**Rattus norvegicus Nhsl1 – NHS-like 1**

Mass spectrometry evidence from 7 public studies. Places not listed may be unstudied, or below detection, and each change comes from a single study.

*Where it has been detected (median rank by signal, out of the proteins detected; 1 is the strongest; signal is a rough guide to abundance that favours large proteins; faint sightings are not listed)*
- cardiomyocytes: #2900 of 5500 (1 study)
- NR8383 cells: #3200 of 6000 (1 study)
- hippocampus: #3900 of 8000 (3 studies, 2400 to 5200)
- heart: #4300 of 6700 (1 study)

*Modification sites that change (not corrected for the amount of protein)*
- S1361 and/or S1363 phosphorylation (A0A0G2JZL4): hyperosmotic stress vs untreated, in differentiated rat L6 myotubes: 1.8× lower (n=3)